## SAUSA300_2087 (Peptidase M20 domain-containing protein 2) in Staphylococcus aureus

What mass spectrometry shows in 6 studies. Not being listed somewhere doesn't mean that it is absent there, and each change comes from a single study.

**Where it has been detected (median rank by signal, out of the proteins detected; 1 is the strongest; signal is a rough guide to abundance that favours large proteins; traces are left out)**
cultured cells | #670 of 1500 (5 studies, 560 to 1100)

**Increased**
Staphylococcus aureus USA300 JE2 transposon mutants grown overnight in Todd Hewitt broth; Stk1 (pknB) disruption vs control sdrE disruption: 2.1-fold (n=4)
Staphylococcus aureus USA300 JE2 cultures in BHI broth; cefazolin (16 µg/mL) vs untreated: 2.8-fold (n=3)
Staphylococcus aureus JE2 (MRSA) cultures grown on agar; growth on bovine serum vs growth on BHI: 1.8-fold (n=5)
Staphylococcus aureus JE2 (MRSA) cultures grown on agar; growth in milk vs growth on BHI: 2.2-fold (n=5)

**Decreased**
cells of Staphylococcus aureus USA300 LAC grown in TSB; 6 h vs 3 h of growth: 1.7-fold (n=4)
cells of Staphylococcus aureus USA300 LAC grown in TSB; 16 h vs 3 h of growth: 2.1-fold (n=4)
secreted proteins from Staphylococcus aureus USA300 LAC cultures grown in TSB; 6 h vs 3 h of growth: 1.6-fold (n=4)